Title: NAA15 N-alpha-acetyltransferase 15, NatA auxiliary subunit, Homo sapiens (entries 1 to 245 of 983)

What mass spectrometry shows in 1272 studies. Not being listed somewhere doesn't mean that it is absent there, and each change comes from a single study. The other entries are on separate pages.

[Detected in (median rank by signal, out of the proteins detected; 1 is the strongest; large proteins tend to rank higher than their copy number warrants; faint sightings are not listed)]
- RC-K8 cells | rank 81 of 7800 (1 study)
- LM2 cells | rank 86 of 7400 (1 study)
- urothelial cells | rank 120 of 7500 (1 study)
- urothelial cells (Homo sapiens with BK polyomavirus) | rank 130 of 7500 (1 study)
- renal proximal tubular epithelial cells (Homo sapiens with BK polyomavirus) | rank 130 of 7500 (1 study)
- renal proximal tubular epithelial cells | rank 140 of 7500 (1 study)
- OCI-Ly1 cells | rank 140 of 7900 (1 study)
- giant cell tumor of bone cells | rank 160 of 7000 (1 study)
- MEL202 R625G-DEG cells | rank 180 of 7900 (1 study)
- HaCaT cells (Homo sapiens with Human alphaherpesvirus 1) | rank 170 of 5800 (1 study)
- NCI-H1568 cells | rank 190 of 7200 (1 study)
- cervical squamous cell carcinoma cells | rank 200 of 6300 (1 study)
- SNU-C5 cells (Homo sapiens with Escherichia coli) | rank 240 of 9100 (1 study)
- monocyte-derived mature dendritic cells | rank 160 of 3900 (1 study)
- SNU-C5 cells | rank 230 of 8000 (1 study)
- mammary epithelial and breast cancer cell lines | rank 170 of 4300 (1 study)
- T2 cells | rank 180 of 4700 (1 study)
- 293T cells (Homo sapiens with Severe acute respiratory syndrome coronavirus 2) | rank 240 of 7600 (1 study)
- HLE-B3 cells | rank 190 of 4600 (1 study)
- JeKo-1 cells | rank 210 of 5500 (1 study)
- monocyte-derived mature dendritic cells (Homo sapiens with Human alphaherpesvirus 2) | rank 180 of 3900 (1 study)
- osteosarcoma cells | rank 240 of 7100 (1 study)
- mature monocyte-derived dendritic cells (Homo sapiens with human herpesvirus 1) | rank 180 of 3800 (1 study)
- monocyte-derived mature dendritic cells (Homo sapiens with Human alphaherpesvirus 1) | rank 180 of 3900 (1 study)
- MDA-MB-231-LM2 cells | rank 220 of 5600 (1 study)
- 1321N1 cells | rank 310 of 11000 (1 study)
- fibroblasts (Homo sapiens with human cytomegalovirus) | rank 240 of 6600 (1 study)
- TEX cells | rank 250 of 6800 (1 study)
- mature monocyte-derived dendritic cells | rank 190 of 3800 (1 study)
- KBM-7 cells | rank 270 of 7500 (1 study)
- mature monocyte-derived dendritic cells (Homo sapiens with human herpesvirus 2) | rank 200 of 3800 (1 study)
- HFFF-TERT fibroblasts (Homo sapiens with Vaccinia virus) | rank 260 of 6900 (2 studies, 200 to 340)
- HFFF-TERT fibroblasts | rank 260 of 6900 (2 studies, 220 to 310)
- ovarian clear cell carcinoma cells | rank 250 of 6100 (1 study)
- embryoid bodies | rank 280 of 7200 (1 study)
- cultured breast cell line | rank 280 of 6900 (1 study)
- KM12L4a cells | rank 250 of 5600 (1 study)
- LNCaP-abl cells | rank 150 of 1900 (1 study)
- GSC456 glioblastoma stem cells | rank 290 of 7000 (1 study)
- U1 cells (Homo sapiens with Human immunodeficiency virus 1) | rank 290 of 6400 (1 study)
- OKF6/TERT1 cells | rank 230 of 4100 (1 study)
- low-grade serous ovarian cancer cells | rank 220 of 3400 (1 study)
- kidney tubular epithelial cells | rank 360 of 9200 (1 study)
- HFFF-TERT fibroblasts (Homo sapiens with Human betaherpesvirus 5) | rank 320 of 7000 (2 studies, 160 to 470)
- MOLT-4 cells | rank 280 of 5600 (2 studies, 170 to 400)
- SCC13 cells | rank 260 of 4400 (1 study)
- A673 cells | rank 300 of 5900 (2 studies, 140 to 460)
- brain organoids (Homo sapiens with Oropouche virus) | rank 280 of 5200 (1 study)
- THP-1 macrophages (Homo sapiens with Vaccinia virus) | rank 340 of 7200 (1 study)
- HFFF2 cells (Homo sapiens with Human betaherpesvirus 5) | rank 340 of 6800 (1 study)
- stem cell-derived cerebral organoids | rank 300 of 5600 (1 study)
- Ewing sarcoma xenograft tumors (Homo sapiens with Mus musculus) | rank 300 of 5600 (1 study)
- 293T cells | rank 300 of 5400 (2 studies, 240 to 370)
- MCF7 and T47D cells | rank 360 of 7400 (1 study)
- endothelial cells | rank 280 of 4300 (1 study)
- A549-hACE2 cells (Homo sapiens with Severe acute respiratory syndrome coronavirus 2) | rank 360 of 6700 (1 study)
- RD cells (Homo sapiens with Enterovirus A71) | rank 230 of 2600 (1 study)
- BT-549 cells | rank 350 of 5900 (4 studies, 170 to 720)
- JJN-3 cells | rank 420 of 8400 (1 study)
- SaOS-2 cells | rank 390 of 7000 (1 study)
- MM6 cells | rank 360 of 5900 (1 study)
- EOL-1 cells | rank 360 of 5900 (1 study)
- RKO cells | rank 340 of 5200 (9 studies, middle half 290 to 380)
- iPSC-derived midbrain progenitor cells | rank 400 of 6700 (1 study)
- PL-21 cells | rank 370 of 5700 (1 study)
- RS4;11 cells | rank 380 of 5800 (1 study)
- CHP-212 cells | rank 220 of 1900 (1 study)
- SEM cells | rank 450 of 8100 (1 study)
- 1BR3-hTERT cells | rank 430 of 7400 (1 study)
- fibroblasts (Homo sapiens with Murine respirovirus) | rank 430 of 7300 (1 study)
- A549-hACE2 cells | rank 410 of 6700 (1 study)
- HEK293T cells (Homo sapiens with Severe acute respiratory syndrome coronavirus 2) | rank 360 of 5200 (1 study)
- UT-7 cells | rank 380 of 5900 (1 study)
- lymphoma cell lines | rank 480 of 9100 (1 study)
- Mono-Mac-6 cells | rank 390 of 6000 (1 study)
- A-498 cells | rank 440 of 7400 (1 study)
- NCI-H929 cells | rank 470 of 8500 (1 study)
- OECM-1 cells | rank 430 of 6700 (1 study)
- SKM-1 cells | rank 410 of 6000 (1 study)
- SUM159PT cells | rank 400 of 5600 (5 studies, 120 to 680)
- SET-2 cells | rank 420 of 5900 (1 study)
- iPSC-derived neuronal cells | rank 480 of 7600 (1 study)
- HFFF-TERT fibroblasts (Homo sapiens with human cytomegalovirus) | rank 430 of 5800 (1 study)
- ME-1 cells | rank 440 of 5800 (1 study)
- PLB-985 cells | rank 440 of 5900 (1 study)
- Huh7 cells (Homo sapiens with SARS coronavirus) | rank 460 of 6500 (1 study)
- SD-1 cells | rank 440 of 5700 (1 study)
- luminal progenitor cells | rank 440 of 5800 (1 study)
- tumor pericytes | rank 430 of 5600 (1 study)
- HEK293A cells | rank 380 of 4400 (1 study)
- OE19 cells | rank 330 of 3200 (1 study)
- HEL92.1.7 cells | rank 440 of 5800 (1 study)
- embryonic stem cells | rank 490 of 7100 (6 studies, 74 to 1400)
- iPSC-derived neural cells | rank 540 of 8300 (1 study)
- Mast97 cells | rank 570 of 8700 (1 study)
- Burkitt lymphoma tumor | rank 430 of 4900 (1 study)
- OV81.2 cells | rank 520 of 7200 (1 study)
- fibroblasts (Homo sapiens with Human betaherpesvirus 5) | rank 510 of 6900 (1 study)
- OCI-AML5 cells | rank 480 of 5900 (1 study)
- osteoblasts | rank 530 of 7100 (1 study)
- RPMI-8226 cells | rank 440 of 4900 (3 studies, 260 to 810)
- MAST109 cells | rank 590 of 8700 (1 study)
- lymphoblastoid cells | rank 380 of 3600 (2 studies, 270 to 490)
- metastatic pancreatic ductal adenocarcinoma tumor | rank 530 of 7000 (1 study)
- KG-1a cells | rank 490 of 6000 (1 study)
- U937 cells | rank 470 of 5400 (6 studies, 230 to 660)
- HT-29 cells | rank 530 of 6800 (5 studies, 180 to 1600)
- SIG-M5 cells | rank 490 of 5800 (1 study)
- Expi293F cells | rank 370 of 3400 (1 study)
- HFFF2 cells | rank 530 of 6700 (1 study)
- cultured cancer cells | rank 600 of 8300 (1 study)
- ML-2 cells | rank 510 of 5800 (1 study)
- Ramos cells | rank 450 of 4500 (5 studies, 110 to 530)
- A549 cells (Homo sapiens with Human adenovirus C serotype 5) | rank 500 of 5600 (1 study)
- UM-UC-3 cells | rank 430 of 4100 (2 studies, 320 to 540)
- SeAx cells | rank 390 of 3500 (1 study)
- KMS-34 cells | rank 460 of 4700 (1 study)
- brain endothelial cells | rank 620 of 8500 (1 study)
- THP-1 cells (Homo sapiens with Semliki Forest virus) | rank 470 of 4900 (1 study)
- iPSC-derived astrocytes (Homo sapiens with JC polyomavirus) | rank 590 of 7600 (1 study)
- LUHMES cells | rank 470 of 4700 (2 studies, 300 to 630)
- HCT116 cells | rank 500 of 5400 (32 studies, middle half 340 to 750)
- HCCLM3 cells | rank 520 of 5800 (1 study)
- MO3.13 cells | rank 340 of 2400 (2 studies, 270 to 400)
- SK-N-SH cells (Homo sapiens with Severe acute respiratory syndrome coronavirus 2) | rank 470 of 4600 (1 study)
- GAMG cells | rank 580 of 7000 (2 studies, 570 to 590)
- KCNR cells | rank 650 of 8700 (1 study)
- pericytes | rank 570 of 6500 (1 study)
- SW1990 cells | rank 590 of 7000 (1 study)
- GP2d cells | rank 560 of 6200 (1 study)
- placenta barrier model | rank 600 of 7000 (1 study)
- HPNE cells | rank 500 of 4900 (1 study)
- trophectoderm-like cells | rank 670 of 8600 (1 study)
- K562 cells | rank 560 of 5900 (21 studies, middle half 380 to 800)
- Ewing sarcoma cells | rank 620 of 7300 (1 study)
- H9 embryonic stem cells | rank 490 of 4600 (1 study)
- BT-474 cells | rank 560 of 5800 (4 studies, 270 to 1800)
- Kasumi-1 cells | rank 490 of 4500 (3 studies, 210 to 520)
- testis | rank 550 of 5700 (1 study)
- kidney endothelial cells | rank 680 of 8500 (1 study)
- bone marrow mesenchymal stem cells | rank 550 of 5500 (2 studies, 320 to 770)
- neuroblastoma cells | rank 380 of 2700 (2 studies, 240 to 530)
- A549 cells (Homo sapiens with Influenza A virus) | rank 630 of 7100 (4 studies, 470 to 880)
- MKL-1 cells (Homo sapiens with Merkel cell polyomavirus) | rank 470 of 3900 (1 study)
- SK-N-BE(2) cells (Homo sapiens with Human alphaherpesvirus 3) | rank 560 of 5600 (1 study)
- iPSC-derived retinal pigment epithelium | rank 650 of 7600 (1 study)
- bladder cancer cell lines | rank 520 of 4900 (1 study)
- pleura | rank 570 of 5500 (1 study)
- N/TERT keratinocytes | rank 530 of 4700 (1 study)
- HAP1 cells | rank 640 of 7100 (11 studies, middle half 410 to 790)
- NCI-H1650 cells | rank 440 of 3300 (1 study)
- OCI-AML2 cells | rank 560 of 5200 (2 studies, 490 to 630)
- A2780 cells | rank 660 of 7300 (3 studies, 560 to 1100)
- urothelial tumor cells | rank 470 of 3700 (1 study)
- A549 cells (Homo sapiens with Influenza B virus) | rank 560 of 5300 (1 study)
- PEER cells | rank 450 of 3400 (1 study)
- T-ALL cells | rank 540 of 4800 (2 studies, 410 to 660)
- A549-ACE2 cells | rank 590 of 5700 (3 studies, 280 to 1100)
- MFM223 and MDA-MB-231 cells | rank 650 of 6900 (1 study)
- MRC-5 cells | rank 460 of 3500 (1 study)
- A549-ACE2 cells (Homo sapiens with Severe acute respiratory syndrome coronavirus 2) | rank 590 of 5700 (3 studies, 220 to 1100)
- melanoma | rank 670 of 7300 (3 studies, 570 to 2500)
- Huh7 cells (Homo sapiens with MERS coronavirus) | rank 650 of 6900 (1 study)
- lung endothelial cells | rank 730 of 8500 (1 study)
- CCRF-CEM cells | rank 480 of 3600 (1 study)
- urothelial tumoroids | rank 500 of 3800 (1 study)
- HEK293T cells | rank 590 of 5300 (46 studies, middle half 390 to 760)
- LNCaP AI cells | rank 670 of 6700 (1 study)
- UPMD2 cells | rank 460 of 3200 (1 study)
- HL-60 cells | rank 560 of 4600 (6 studies, 140 to 850)
- hTERT RPE-1 cells | rank 700 of 7100 (3 studies, 200 to 970)
- colorectal cancer organoids | rank 660 of 6200 (3 studies, 450 to 1500)
- SH-SY5Y cells | rank 700 of 7100 (16 studies, middle half 330 to 1000)
- glioma stem cells | rank 700 of 7000 (3 studies, 640 to 1100)
- 92-1 cells | rank 460 of 2900 (1 study)
- A1847 cells | rank 560 of 4400 (1 study)
- Hs 578T cells | rank 640 of 5600 (2 studies, 440 to 840)
- QBI-293 cells | rank 710 of 7000 (1 study)
- LS180 cells | rank 890 of 11000 (1 study)
- MDA-MB-468 cells | rank 640 of 5600 (5 studies, 440 to 760)
- pluripotent stem cells | rank 640 of 5600 (1 study)
- A375 cells | rank 640 of 5600 (14 studies, middle half 480 to 890)
- induced pluripotent stem cells | rank 720 of 7000 (20 studies, middle half 610 to 880)
- pericytes (Homo sapiens with Human immunodeficiency virus 1 with Severe acute respiratory syndrome coronavirus 2) | rank 700 of 6500 (1 study)
- HD-MB03 cells | rank 570 of 4300 (2 studies, 380 to 770)
- WPMY-1 cells | rank 480 of 3100 (1 study)
- BJ-5ta cells | rank 700 of 6400 (1 study)
- HEL cells | rank 650 of 5500 (1 study)
- WaGa cells (Homo sapiens with Merkel cell polyomavirus) | rank 570 of 4200 (1 study)
- HBEC3-KT cells | rank 600 of 4600 (1 study)
- MUTZ-3 cells | rank 570 of 4200 (1 study)
- iPSC-derived myoblasts | rank 670 of 5700 (1 study)
- iPS cells | rank 520 of 3400 (5 studies, 440 to 1200)
- Jurkat cells | rank 670 of 5600 (19 studies, middle half 560 to 1000)
- prefrontal cortex | rank 830 of 8500 (1 study)
- RERF-LC-KJ cells | rank 510 of 3300 (1 study)
- aortic endothelial cells | rank 710 of 6100 (2 studies, 660 to 760)
- UPMM3 cells | rank 520 of 3200 (1 study)
- PNT1A cells | rank 660 of 5300 (1 study)
- LS1034 cells | rank 810 of 7900 (1 study)
- KG-1 cells | rank 710 of 6000 (1 study)
- blood outgrowth endothelial cells | rank 840 of 8300 (1 study)
- gastric cancer cell lines | rank 800 of 7500 (1 study)
- SNU-423 cells | rank 750 of 6600 (1 study)
- C1R cells | rank 440 of 2200 (1 study)
- H1792 cells | rank 500 of 2900 (1 study)
- cardiac endothelial cells | rank 850 of 8400 (1 study)
- P12-ICHIKAWA cells | rank 540 of 3300 (1 study)
- HEK293 Flp-In cells | rank 860 of 8400 (1 study)
- OCI-AML3 cells | rank 620 of 4300 (3 studies, 550 to 1200)
- OVCAR-8 cells | rank 730 of 6000 (3 studies, 140 to 1300)
- naive pluripotent stem cells | rank 620 of 4300 (1 study)
- D283 Med cells | rank 920 of 9600 (1 study)
- Panc-1 cells | rank 720 of 5900 (7 studies, 630 to 1500)
- pancreatic neuroendocrine neoplasm | rank 790 of 7000 (1 study)
- liver endothelial cells | rank 870 of 8400 (1 study)
- A549 cells | rank 740 of 6200 (31 studies, middle half 460 to 1100)
- Caco-2 cells (Homo sapiens with Severe acute respiratory syndrome coronavirus 2) | rank 680 of 5100 (4 studies, 420 to 940)
- MOLT-16 cells | rank 550 of 3400 (1 study)
- H441 cells | rank 830 of 7600 (3 studies, 720 to 1600)
- glioblastoma stem cells | rank 560 of 3400 (1 study)
- Flp-In T-REx 293 cells | rank 880 of 8300 (1 study)
- pericytes (Homo sapiens with Severe acute respiratory syndrome coronavirus 2) | rank 780 of 6500 (1 study)
- SKOV3-IP1 cells | rank 770 of 6300 (1 study)
- Merkel cell carcinoma xenograft tumor (Homo sapiens with Mus musculus) | rank 1000 of 11000 (1 study)
- trophoblast stem cells | rank 700 of 5200 (2 studies, 570 to 830)
- MDA-MB-231 cells | rank 660 of 4500 (37 studies, middle half 300 to 830)
- SW480 cells | rank 800 of 6700 (8 studies, middle half 370 to 920)
- THP-1 macrophages | rank 690 of 4800 (8 studies, middle half 550 to 1100)
- EBC-1 cells | rank 830 of 7100 (1 study)
- DAOY cells | rank 760 of 5900 (2 studies, 720 to 800)
- dermal lymphatic endothelial cells | rank 680 of 4600 (1 study)
- Hep3B2.1-7 cells | rank 810 of 6600 (1 study)
- Flp-In 293 cells | rank 870 of 7700 (1 study)
- MOLM-13 cells | rank 700 of 4800 (4 studies, 550 to 1400)
- SK-N-BE(2) cells | rank 810 of 6600 (2 studies, 650 to 970)
- HPB-ALL cells | rank 570 of 3200 (1 study)
- LM3 cells | rank 740 of 5300 (1 study)
- HEK293 cells | rank 740 of 5400 (53 studies, middle half 510 to 1100)
- Huh1 cells | rank 780 of 5900 (2 studies, 490 to 1100)
- 143B cells | rank 690 of 4500 (1 study)
- iPSC-derived cardiac cells | rank 860 of 6800 (1 study)
- CHLA-266 cells | rank 540 of 2700 (1 study)
- AC16 cells (Homo sapiens with Severe acute respiratory syndrome coronavirus 2) | rank 690 of 4400 (1 study)
- LN-18 cells | rank 500 of 2300 (1 study)